Title: Protein abundance in whole cells of the fission yeast Schizosaccharomyces pombe (1 to 223 of 3581)

Cultured Schizosaccharomyces pombe cells were lysed in SDS and the pooled lysate was digested and measured by label-free mass spectrometry. A commercial mixture of human proteins was spiked in at known amounts so that intensities could be converted into approximate absolute amounts. The study compares four yeasts that differ in the Crabtree effect, in which cells ferment glucose to ethanol even when oxygen is plentiful; fission yeast is a Crabtree-positive species.

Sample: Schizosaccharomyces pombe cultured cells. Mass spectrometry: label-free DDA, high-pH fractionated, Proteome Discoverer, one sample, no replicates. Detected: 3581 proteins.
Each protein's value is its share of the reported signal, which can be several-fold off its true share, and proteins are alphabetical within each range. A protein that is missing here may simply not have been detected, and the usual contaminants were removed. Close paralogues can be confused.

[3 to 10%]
{"gene": "tdh1", "protein_name": "Glyceraldehyde-3-phosphate dehydrogenase 1"}

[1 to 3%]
{"gene_name": "adh1", "name": "Alcohol dehydrogenase"}
{"gene_name": "eno101", "name": "Enolase 1-1"}
{"gene_name": "gpd3", "name": "Glyceraldehyde-3-phosphate dehydrogenase 2"}
{"gene_name": "met26", "name": "Probable 5-methyltetrahydropteroyltriglutamate--homocysteine methyltransferase"}
{"gene_name": "pdc101", "name": "Probable pyruvate decarboxylase Pdc101"}
{"gene_name": "pgk1", "name": "Phosphoglycerate kinase"}
{"gene_name": "ssa2", "name": "Probable heat shock protein ssa2"}
{"gene_name": "tef103", "name": "Elongation factor 1-alpha-B/C"}

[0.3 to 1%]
{"symbol": "act1", "name": "Actin"}
{"symbol": "arg4", "name": "Carbamoyl phosphate synthase arginine-specific large chain, mitochondrial"}
{"symbol": "eft201", "name": "Elongation factor 2"}
{"symbol": "fas2", "name": "Fatty acid synthase subunit alpha"}
{"symbol": "fba1", "name": "Fructose-bisphosphate aldolase"}
{"symbol": "gpm1", "name": "Phosphoglycerate mutase"}
{"symbol": "hsp60", "name": "Heat shock protein 60, mitochondrial"}
{"symbol": "ilv5", "name": "Probable ketol-acid reductoisomerase, mitochondrial"}
{"symbol": "lys4", "name": "Homocitrate synthase, mitochondrial"}
{"symbol": "pfk1", "name": "ATP-dependent 6-phosphofructokinase"}
{"symbol": "pi047", "name": "Adenosylhomocysteinase"}
{"symbol": "pma1", "name": "Plasma membrane ATPase 1"}
{"symbol": "ppi1", "name": "Peptidyl-prolyl cis-trans isomerase"}
{"symbol": "pyk1", "name": "Pyruvate kinase"}
{"symbol": "rpl2002", "name": "Large ribosomal subunit protein eL20B"}
{"symbol": "rpl301", "name": "Large ribosomal subunit protein uL3A"}
{"symbol": "rpl402", "name": "Large ribosomal subunit protein uL4A"}
{"symbol": "rps101", "name": "Small ribosomal subunit protein eS1A"}
{"symbol": "rps102", "name": "Small ribosomal subunit protein eS1B"}
{"symbol": "rps1601", "name": "Small ribosomal subunit protein uS9A"}
{"symbol": "rps1802", "name": "Small ribosomal subunit protein uS13B"}
{"symbol": "rps3", "name": "Small ribosomal subunit protein uS3"}
{"symbol": "rps901", "name": "Small ribosomal subunit protein uS4A"}
{"symbol": "rps902", "name": "Small ribosomal subunit protein uS4B"}
{"symbol": "sam1", "name": "S-adenosylmethionine synthase"}
{"symbol": "sks2", "name": "Ribosome-associated molecular chaperone sks2"}
{"symbol": "SPAC24C9.12c", "name": "Probable serine hydroxymethyltransferase, cytosolic"}
{"symbol": "SPBC2G5.05", "name": "Probable transketolase"}
{"symbol": "SPBC660.16", "name": "6-phosphogluconate dehydrogenase, decarboxylating"}
{"symbol": "ssa1", "name": "Probable heat shock protein ssa1"}
{"symbol": "swo1", "name": "Heat shock protein 90 homolog"}
{"symbol": "tal1", "name": "Transaldolase"}
{"symbol": "tef3", "name": "Elongation factor 3"}
{"symbol": "tpi1", "name": "Triosephosphate isomerase"}

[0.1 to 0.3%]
{"gene_name": "ade10", "protein": "Bifunctional purine biosynthesis protein ade10"}
{"gene_name": "anc1", "protein": "ADP,ATP carrier protein"}
{"gene_name": "arg12", "protein": "Argininosuccinate synthase"}
{"gene_name": "aro1", "protein": "Pentafunctional AROM polypeptide"}
{"gene_name": "aro4", "protein": "Phospho-2-dehydro-3-deoxyheptonate aldolase, tyrosine-inhibited"}
{"gene_name": "asn1", "protein": "Probable asparagine synthetase [glutamine-hydrolyzing]"}
{"gene_name": "atp1", "protein": "ATP synthase subunit alpha, mitochondrial"}
{"gene_name": "atp2", "protein": "ATP synthase subunit beta, mitochondrial"}
{"gene_name": "bip1", "protein": "Endoplasmic reticulum chaperone BiP"}
{"gene_name": "car2", "protein": "Ornithine aminotransferase car2"}
{"gene_name": "cpc2", "protein": "Small ribosomal subunit protein RACK1"}
{"gene_name": "cut6", "protein": "Acetyl-CoA carboxylase"}
{"gene_name": "ded1", "protein": "ATP-dependent RNA helicase ded1"}
{"gene_name": "egd2", "protein": "Nascent polypeptide-associated complex subunit alpha"}
{"gene_name": "fas1", "protein": "Fatty acid synthase subunit beta"}
{"gene_name": "gdh1", "protein": "NADP-specific glutamate dehydrogenase"}
{"gene_name": "gdh2", "protein": "Probable NAD-specific glutamate dehydrogenase"}
{"gene_name": "hom2", "protein": "Aspartate-semialdehyde dehydrogenase"}
{"gene_name": "htb1", "protein": "Histone H2B-alpha"}
{"gene_name": "hxk2", "protein": "Hexokinase-2"}
{"gene_name": "idp1", "protein": "Probable isocitrate dehydrogenase [NADP], mitochondrial"}
{"gene_name": "irs1", "protein": "Isoleucine--tRNA ligase, cytoplasmic"}
{"gene_name": "krs1", "protein": "Lysine--tRNA ligase, cytoplasmic"}
{"gene_name": "lys1", "protein": "L-2-aminoadipate reductase"}
{"gene_name": "lys3", "protein": "Saccharopine dehydrogenase [NAD(+), L-lysine-forming]"}
{"gene_name": "lys9", "protein": "Saccharopine dehydrogenase [NADP(+), L-glutamate-forming]"}
{"gene_name": "mae2", "protein": "NAD-dependent malic enzyme"}
{"gene_name": "mmf1", "protein": "Protein mmf1, mitochondrial"}
{"gene_name": "oga1", "protein": "Ribosome-associated protein oga1"}
{"gene_name": "P00167ups", "protein": "Cytochrome b5 (Chain 1-134, N-terminal His tag)"}
{"gene_name": "P02144ups", "protein": "Myoglobin (Chain 2-154)"}
{"gene_name": "P15559ups", "protein": "NAD(P)H dehydrogenase [quinone] 1 (Chain 2-274)"}
{"gene_name": "p23fy", "protein": "Translationally-controlled tumor protein homolog"}
{"gene_name": "P62937ups", "protein": "Peptidyl-prolyl cis-trans isomerase A (Chain 1-165, N terminal His tag)- Homo sapiens (Human)"}
{"gene_name": "P62988ups", "protein": "Ubiquitin (Chain 1-76, N-terminal His tag)"}
{"gene_name": "P63165ups", "protein": "Small ubiquitin-related modifier 1 (Chain 1-97, N-terminal GST tag)"}
{"gene_name": "pab1", "protein": "Polyadenylate-binding protein, cytoplasmic and nuclear"}
{"gene_name": "pgi1", "protein": "Glucose-6-phosphate isomerase"}
{"gene_name": "pil1", "protein": "Probable sphingolipid long chain base-responsive protein pil1"}
{"gene_name": "pmp20", "protein": "Peroxisomal membrane associated protein 20"}
{"gene_name": "ppa1", "protein": "Inorganic pyrophosphatase"}
{"gene_name": "pss1", "protein": "Heat shock protein homolog pss1"}
{"gene_name": "pyr1", "protein": "Pyruvate carboxylase"}
{"gene_name": "rad24", "protein": "Checkpoint signal transducer rad24"}
{"gene_name": "rpl1001", "protein": "Large ribosomal subunit protein uL16A"}
{"gene_name": "rpl1002", "protein": "Large ribosomal subunit protein uL16B"}
{"gene_name": "rpl101", "protein": "Large ribosomal subunit protein uL1B"}
{"gene_name": "rpl102", "protein": "Large ribosomal subunit protein uL1A"}
{"gene_name": "rpl1101", "protein": "Large ribosomal subunit protein uL5A"}
{"gene_name": "rpl1202", "protein": "Large ribosomal subunit protein uL11B"}
{"gene_name": "rpl13", "protein": "Large ribosomal subunit protein eL13"}
{"gene_name": "rpl14", "protein": "Large ribosomal subunit protein eL14"}
{"gene_name": "rpl15", "protein": "Large ribosomal subunit protein eL15A"}
{"gene_name": "rpl1502", "protein": "Large ribosomal subunit protein eL15B"}
{"gene_name": "rpl1601", "protein": "Large ribosomal subunit protein uL13B"}
{"gene_name": "rpl1602", "protein": "Large ribosomal subunit protein uL13A"}
{"gene_name": "rpl1701", "protein": "Large ribosomal subunit protein uL22A"}
{"gene_name": "rpl1702", "protein": "Large ribosomal subunit protein uL22B"}
{"gene_name": "rpl1901", "protein": "Large ribosomal subunit protein eL19A"}
{"gene_name": "rpl1902", "protein": "Large ribosomal subunit protein eL19B"}
{"gene_name": "rpl22", "protein": "Large ribosomal subunit protein eL22"}
{"gene_name": "rpl2501", "protein": "Large ribosomal subunit protein uL23A"}
{"gene_name": "rpl2502", "protein": "Large ribosomal subunit protein uL23B"}
{"gene_name": "rpl2701", "protein": "Large ribosomal subunit protein eL27A"}
{"gene_name": "rpl2702", "protein": "Large ribosomal subunit protein eL27B"}
{"gene_name": "rpl31", "protein": "Large ribosomal subunit protein eL31"}
{"gene_name": "rpl3201", "protein": "Large ribosomal subunit protein eL32B"}
{"gene_name": "rpl3401", "protein": "Large ribosomal subunit protein eL34A"}
{"gene_name": "rpl35", "protein": "Large ribosomal subunit protein uL29"}
{"gene_name": "rpl3602", "protein": "Large ribosomal subunit protein eL36B"}
{"gene_name": "rpl401", "protein": "Large ribosomal subunit protein uL4B"}
{"gene_name": "rpl44", "protein": "Large ribosomal subunit protein eL28"}
{"gene_name": "rpl6", "protein": "Large ribosomal subunit protein eL6"}
{"gene_name": "rpl701", "protein": "Large ribosomal subunit protein uL30C"}
{"gene_name": "rpl702", "protein": "Large ribosomal subunit protein uL30B"}
{"gene_name": "rpl8", "protein": "Large ribosomal subunit protein eL8"}
{"gene_name": "rpl803", "protein": "Large ribosomal subunit protein uL2C"}
{"gene_name": "rpl901", "protein": "Large ribosomal subunit protein uL6A"}
{"gene_name": "rpp0", "protein": "Large ribosomal subunit protein uL10"}
{"gene_name": "rps001", "protein": "Small ribosomal subunit protein uS2A"}
{"gene_name": "rps002", "protein": "Small ribosomal subunit protein uS2B"}
{"gene_name": "rps1001", "protein": "Small ribosomal subunit protein eS10A"}
{"gene_name": "rps1002", "protein": "Small ribosomal subunit protein eS10B"}
{"gene_name": "rps1101", "protein": "Small ribosomal subunit protein uS17A"}
{"gene_name": "rps13", "protein": "Small ribosomal subunit protein uS15"}
{"gene_name": "rps1401", "protein": "Small ribosomal subunit protein uS11A"}
{"gene_name": "rps1502", "protein": "Small ribosomal subunit protein uS19B"}
{"gene_name": "rps1701", "protein": "Small ribosomal subunit protein eS17A"}
{"gene_name": "rps1702", "protein": "Small ribosomal subunit protein eS17B"}
{"gene_name": "rps1901", "protein": "Small ribosomal subunit protein eS19A"}
{"gene_name": "rps1902", "protein": "Small ribosomal subunit protein eS19B"}
{"gene_name": "rps2", "protein": "Small ribosomal subunit protein uS5"}
{"gene_name": "rps20", "protein": "Small ribosomal subunit protein uS10"}
{"gene_name": "rps2202", "protein": "Small ribosomal subunit protein uS8B"}
{"gene_name": "rps2402", "protein": "Small ribosomal subunit protein eS24B"}
{"gene_name": "rps27", "protein": "Small ribosomal subunit protein eS27"}
{"gene_name": "rps402", "protein": "Small ribosomal subunit protein eS4B"}
{"gene_name": "rps403", "protein": "Small ribosomal subunit protein eS4C"}
{"gene_name": "rps5", "protein": "Small ribosomal subunit protein uS7A"}
{"gene_name": "rps502", "protein": "Small ribosomal subunit protein uS7B"}
{"gene_name": "rps601", "protein": "Small ribosomal subunit protein eS6A"}
{"gene_name": "rps7", "protein": "Small ribosomal subunit protein eS7"}
{"gene_name": "rps802", "protein": "Small ribosomal subunit protein eS8B"}
{"gene_name": "sip1", "protein": "Pof6 interactor protein 1"}
{"gene_name": "snz1", "protein": "Probable pyridoxal 5'-phosphate synthase subunit PDX1"}
{"gene_name": "SPAC22A12.16", "protein": "Probable ATP-citrate synthase subunit 2"}
{"gene_name": "SPAC24C9.06c", "protein": "Aconitate hydratase, mitochondrial"}
{"gene_name": "SPAC25B8.12c", "protein": "Uncharacterized hydrolase C25B8.12c"}
{"gene_name": "SPAC56E4.03", "protein": "Aromatic amino acid aminotransferase C56E4.03"}
{"gene_name": "SPAC9E9.09c", "protein": "Putative aldehyde dehydrogenase-like protein C9E9.09c"}
{"gene_name": "SPBC1703.07", "protein": "Probable ATP-citrate synthase subunit 1"}
{"gene_name": "SPBC24C6.04", "protein": "Probable delta-1-pyrroline-5-carboxylate dehydrogenase"}
{"gene_name": "SPCC364.07", "protein": "Putative D-3-phosphoglycerate dehydrogenase"}
{"gene_name": "ssc1", "protein": "Iron-sulfur cluster biogenesis chaperone, mitochondrial"}
{"gene_name": "sua1", "protein": "Sulfate adenylyltransferase"}
{"gene_name": "tif1", "protein": "ATP-dependent RNA helicase eIF4A"}
{"gene_name": "tif51a", "protein": "Eukaryotic translation initiation factor 5A-1"}
{"gene_name": "tif51b", "protein": "Eukaryotic translation initiation factor 5A-2"}
{"gene_name": "tpx1", "protein": "Peroxiredoxin tpx1"}
{"gene_name": "trp2", "protein": "Tryptophan synthase"}
{"gene_name": "ubi1", "protein": "Ubiquitin-ribosomal protein eL40A fusion protein"}
{"gene_name": "ubi5", "protein": "Ubiquitin-ribosomal protein eS31B fusion protein"}
{"gene_name": "ura1", "protein": "Multifunctional protein ura1"}
{"gene_name": "vas2", "protein": "Valine--tRNA ligase"}
{"gene_name": "vip1", "protein": "Protein vip1"}

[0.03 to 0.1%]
{"gene": "ade2", "protein_name": "Adenylosuccinate synthetase"}
{"gene": "adk1", "protein_name": "Adenylate kinase"}
{"gene": "ala1", "protein_name": "Alanine--tRNA ligase"}
{"gene": "arg1", "protein_name": "Probable acetylornithine aminotransferase, mitochondrial"}
{"gene": "cdc48", "protein_name": "Cell division cycle protein 48"}
{"gene": "chc1", "protein_name": "Probable clathrin heavy chain"}
{"gene": "dld1", "protein_name": "Dihydrolipoyl dehydrogenase, mitochondrial"}
{"gene": "dps1", "protein_name": "Aspartate--tRNA ligase, cytoplasmic"}
{"gene": "eca39", "protein_name": "Branched-chain-amino-acid aminotransferase, mitochondrial"}
{"gene": "erg10", "protein_name": "Acetyl-CoA acetyltransferase"}
{"gene": "fyu1", "protein_name": "Probable UTP--glucose-1-phosphate uridylyltransferase"}
{"gene": "glt1", "protein_name": "Glutamate synthase [NADH]"}
{"gene": "gpd1", "protein_name": "Glycerol-3-phosphate dehydrogenase [NAD(+)] 1"}
{"gene": "gua2", "protein_name": "GMP synthase [glutamine-hydrolyzing]"}
{"gene": "hcs1", "protein_name": "Hydroxymethylglutaryl-CoA synthase"}
{"gene": "hhf1", "protein_name": "Histone H4"}
{"gene": "his4", "protein_name": "Imidazole glycerol phosphate synthase hisHF"}
{"gene": "hom6", "protein_name": "Homoserine dehydrogenase"}
{"gene": "ilv1", "protein_name": "Acetolactate synthase, mitochondrial"}
{"gene": "lat1", "protein_name": "Dihydrolipoyllysine-residue acetyltransferase component of pyruvate dehydrogenase complex, mitochondrial"}
{"gene": "let1", "protein_name": "26S proteasome regulatory subunit 8 homolog"}
{"gene": "leu1", "protein_name": "3-isopropylmalate dehydrogenase"}
{"gene": "leu3", "protein_name": "2-isopropylmalate synthase"}
{"gene": "lrs1", "protein_name": "Putative leucine--tRNA ligase, cytoplasmic"}
{"gene": "lys12", "protein_name": "Homoisocitrate dehydrogenase"}
{"gene": "met17", "protein_name": "Homocysteine synthase"}
{"gene": "nip1", "protein_name": "Eukaryotic translation initiation factor 3 subunit C"}
{"gene": "P12081ups", "protein_name": "Histidyl-tRNA synthetase, cytoplasmic (Chain 1-509, C terminal His tag)"}
{"gene": "plb1", "protein_name": "Lysophospholipase 1"}
{"gene": "pma2", "protein_name": "Plasma membrane ATPase 2"}
{"gene": "prs1", "protein_name": "Putative proline--tRNA ligase C19C7.06"}
{"gene": "rad25", "protein_name": "Checkpoint signal transducer rad25"}
{"gene": "rpl1801", "protein_name": "Large ribosomal subunit protein eL18A"}
{"gene": "rpl1802", "protein_name": "Large ribosomal subunit protein eL18B"}
{"gene": "rpl2302", "protein_name": "Large ribosomal subunit protein uL14B"}
{"gene": "rpl2402", "protein_name": "Large ribosomal subunit protein eL24B"}
{"gene": "rpl26", "protein_name": "Large ribosomal subunit protein uL24"}
{"gene": "rpl2801", "protein_name": "Large ribosomal subunit protein uL15B"}
{"gene": "rpl2802", "protein_name": "Large ribosomal subunit protein uL15A"}
{"gene": "rpl3202", "protein_name": "Large ribosomal subunit protein eL32A"}
{"gene": "rpl35a", "protein_name": "Large ribosomal subunit protein eL33B"}
{"gene": "rpl501", "protein_name": "Large ribosomal subunit protein uL18A"}
{"gene": "rps1501", "protein_name": "Small ribosomal subunit protein uS19A"}
{"gene": "rps23", "protein_name": "Small ribosomal subunit protein uS12A"}
{"gene": "rps29", "protein_name": "Small ribosomal subunit protein uS14"}
{"gene": "SPAC17G8.06c", "protein_name": "Dihydroxy-acid dehydratase, mitochondrial"}
{"gene": "SPBC839.16", "protein_name": "C-1-tetrahydrofolate synthase, cytoplasmic"}
{"gene": "SPBP8B7.05c", "protein_name": "Carbonic anhydrase"}
{"gene": "sti1", "protein_name": "Heat shock protein sti1 homolog"}
{"gene": "tef5", "protein_name": "Elongation factor 1-beta"}
{"gene": "ths1", "protein_name": "Threonine--tRNA ligase, cytoplasmic"}
{"gene": "tif32", "protein_name": "Eukaryotic translation initiation factor 3 subunit A"}
{"gene": "trx1", "protein_name": "Thioredoxin-1"}
{"gene": "vgl1", "protein_name": "Vigilin 1"}
{"gene": "vma1", "protein_name": "V-type proton ATPase catalytic subunit A"}

Glycolytic enzymes dominate the top of the list, led by glyceraldehyde-3-phosphate dehydrogenase, with phosphoglycerate kinase, enolase and pyruvate kinase close behind. Pyruvate decarboxylase and alcohol dehydrogenase, the two enzymes that turn pyruvate into ethanol, are also among the most abundant proteins. Translation elongation factors, Hsp70 chaperones and ribosomal proteins make up much of the rest.